== aldehyde oxidase (LOC100146833), Equus caballus ==

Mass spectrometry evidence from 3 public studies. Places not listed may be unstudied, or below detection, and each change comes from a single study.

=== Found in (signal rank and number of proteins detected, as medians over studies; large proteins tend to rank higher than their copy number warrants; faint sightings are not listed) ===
• left atrium: #1400 of 2800 (2 studies, 1000 to 1700)
• right atrium: #1600 of 3000 (1 study)
• left ventricle: #1500 of 2700 (1 study)
• common digital extensor tendon: #2600 of 3800 (1 study)
• superficial digital flexor tendon: #2900 of 4600 (1 study)